# Schizosaccharomyces pombe Uricase (SPCC1223.09)

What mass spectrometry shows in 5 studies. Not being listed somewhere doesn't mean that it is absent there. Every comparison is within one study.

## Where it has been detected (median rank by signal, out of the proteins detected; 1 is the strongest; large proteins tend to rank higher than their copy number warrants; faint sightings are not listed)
  cultured cells  #870 of 2400 (3 studies, 180 to 2200)

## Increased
  phosphate-free medium for 4 h vs before starvation [Schizosaccharomyces pombe whole-cell lysates]: 2.7×
  phosphate-free medium for 8 h vs before starvation [Schizosaccharomyces pombe whole-cell lysates]: 6.1×
  phosphate-free medium for 12 h vs before starvation [Schizosaccharomyces pombe whole-cell lysates]: 6.5×
  phosphate-free medium for 24 h vs before starvation [Schizosaccharomyces pombe whole-cell lysates]: 5.5×
  phosphate starvation for 12 h vs phosphate-replete medium [culture medium of Schizosaccharomyces pombe cells grown in defined synthetic medium for 12 h]: 4× (n=3)